Whole-larva proteome of zebrafish after 12 h at 32 °C compared with 28.5 °C

Six-day-old zebrafish larvae were held overnight for 12 h at 32 °C, a mild heat stress at the low end of temperatures that trigger the heat shock response in this species. Controls stayed at the normal 28.5 °C, and both groups were in azidohomoalanine during this time. Whole-larva lysates were analyzed without enrichment, so the comparison reflects total protein levels, which include everything made before the treatment, rather than only newly synthesized protein.

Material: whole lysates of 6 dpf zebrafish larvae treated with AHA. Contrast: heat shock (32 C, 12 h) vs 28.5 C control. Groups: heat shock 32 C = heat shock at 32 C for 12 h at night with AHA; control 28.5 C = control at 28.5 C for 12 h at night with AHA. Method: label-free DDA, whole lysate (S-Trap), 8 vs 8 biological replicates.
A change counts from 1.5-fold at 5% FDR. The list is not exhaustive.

Of 6144 proteins compared, 3 were higher and 1 lower in “heat shock 32 C” than in “control 28.5 C”.

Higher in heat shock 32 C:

| gene or accession | protein name | factor |
| --- | --- | --- |
| si:ch211-199o1.2 | Heat shock protein family A (Hsp70) member 1B | 9.1x |
| E7FDL8 | J domain-containing protein | 7.3x |
| zgc:63663 | Heat shock cognate 70 | 2x |

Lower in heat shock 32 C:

| gene | protein name | factor |
| --- | --- | --- |
| zgc:56363 | Sarcosine dehydrogenase | 1.5x |

The clearest increases are in classic heat shock chaperones: an Hsp70 family member 1B rose about ninefold, a J-domain (Hsp40-type) co-chaperone about sevenfold, and heat shock cognate 70 about twofold. Beyond these, sarcosine dehydrogenase was modestly lower. In a whole lysate, the large pre-existing proteome can dilute and mask changes in newly made protein.